coro7 Coronin, Danio rerio

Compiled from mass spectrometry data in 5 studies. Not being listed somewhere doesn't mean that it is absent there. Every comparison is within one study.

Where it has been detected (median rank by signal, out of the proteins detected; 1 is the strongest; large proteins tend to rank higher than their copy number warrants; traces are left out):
PAC2 cells | rank 2200 of 6400 (1 study)
atrium | rank 2400 of 5300 (1 study)
larva | rank 2900 of 6000 (1 study)
liver | rank 2800 of 5200 (1 study)
ventricle | rank 3100 of 5000 (1 study)
larval trunk | rank 3800 of 5700 (1 study)

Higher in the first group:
day 28 (late stationary phase) vs day 4 (early exponential phase) [zebrafish PAC2 embryonic cell line cultured cells]: 2.1-fold (n=3)
day 18 (early stationary phase) vs day 7 (mid-exponential phase) [zebrafish PAC2 embryonic cell line cultured cells]: 1.8-fold (n=3)